Title: Cyp2b2 (Cytochrome P450 2B2) in Rattus norvegicus

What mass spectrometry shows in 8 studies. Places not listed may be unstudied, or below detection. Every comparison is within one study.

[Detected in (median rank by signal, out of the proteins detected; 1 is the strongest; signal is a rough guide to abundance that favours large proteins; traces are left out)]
liver [no. 1700 of 3300 (5 studies, 900 to 1800)]

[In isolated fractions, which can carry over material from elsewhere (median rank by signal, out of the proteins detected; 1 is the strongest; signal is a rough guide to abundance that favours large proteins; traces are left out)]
liver, microsomes [no. 630 of 5400 (1 study)]

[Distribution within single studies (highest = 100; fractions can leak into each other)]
liver 100

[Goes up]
liver of adult male Sprague-Dawley rats fed a standard diet | high-dose disulfiram vs control diet | 6.1-fold (n=8)
liver of rats | ZSF1 obese HFpEF vs WKY control | 1.8-fold (n=5)
rat 3D liver microtissues (spheroids of hepatocytes) | 750 µM phenobarbital (72 h) vs untreated | 11-fold (n=4)

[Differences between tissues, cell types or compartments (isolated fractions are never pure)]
Rattus norvegicus | liver vs brain | quantified only in liver (n=8, technical repeats)